Ig-like domain-containing protein (DKFZp686K03196) in Homo sapiens [Q6N095]

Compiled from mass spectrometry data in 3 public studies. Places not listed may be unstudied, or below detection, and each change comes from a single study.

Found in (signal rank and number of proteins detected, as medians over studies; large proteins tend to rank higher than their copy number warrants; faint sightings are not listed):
  thrombus | rank 22 of 2300 (1 study)
  intervertebral disc | rank 370 of 1400 (1 study)
  intervertebral disc (Homo sapiens with Mycobacterium tuberculosis) | rank 640 of 1400 (1 study)

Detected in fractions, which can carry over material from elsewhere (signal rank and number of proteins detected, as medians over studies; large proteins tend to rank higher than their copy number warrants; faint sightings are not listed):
  Man-13 embryonic stem cells, culture medium | rank 580 of 2300 (1 study)